# Rattus norvegicus Epithelial splicing regulatory protein 1 (Esrp1)

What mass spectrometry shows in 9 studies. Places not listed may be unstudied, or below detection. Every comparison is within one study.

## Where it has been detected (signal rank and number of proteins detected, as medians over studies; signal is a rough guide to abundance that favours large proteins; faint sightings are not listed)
• INS-1 cells; rank 1100 of 5000 (1 study)
• INS-1 832/13 cells; rank 870 of 3200 (1 study)
• INS-1E cells; rank 1700 of 6300 (2 studies, 1200 to 2200)
• submandibular gland; rank 1800 of 4700 (1 study)
• prostate; rank 1700 of 3900 (1 study)
• heart primordium; rank 2900 of 7200 (1 study)
• neurointermediate lobe of pituitary; rank 3600 of 7400 (2 studies, 3500 to 3700)

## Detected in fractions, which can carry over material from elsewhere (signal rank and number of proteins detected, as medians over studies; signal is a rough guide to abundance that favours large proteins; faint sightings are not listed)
• INS-1E cells, nucleus; rank 1700 of 9300 (1 study)
• INS-1E cells, cytoplasm; rank 1800 of 6800 (1 study)

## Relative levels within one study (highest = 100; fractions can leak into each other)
• fractions of INS-1E cells: nucleus 100, cytoplasm 87, whole 62, membranes 32

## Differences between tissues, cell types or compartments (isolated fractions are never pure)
• membrane fraction vs total lysate [Rattus norvegicus INS-1E cells]: 2.3× lower (n=3)
• nucleus vs total lysate [Rattus norvegicus INS-1E cells]: 1.5× higher (n=3)